Title: SEC61 translocon alpha 1 subunit (SEC61A1), Chlorocebus sabaeus [A0A0D9R899]

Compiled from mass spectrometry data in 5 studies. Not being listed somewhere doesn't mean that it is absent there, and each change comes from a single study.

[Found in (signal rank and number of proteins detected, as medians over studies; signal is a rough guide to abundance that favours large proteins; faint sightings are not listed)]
  COS-7 cells  #1800 of 7900 (1 study)
  Vero E6 cells (Chlorocebus sabaeus with Severe acute respiratory syndrome coronavirus 2)  #1500 of 4300 (4 studies, 810 to 2300)
  Vero E6 cells  #2600 of 5100 (2 studies, 2400 to 2800)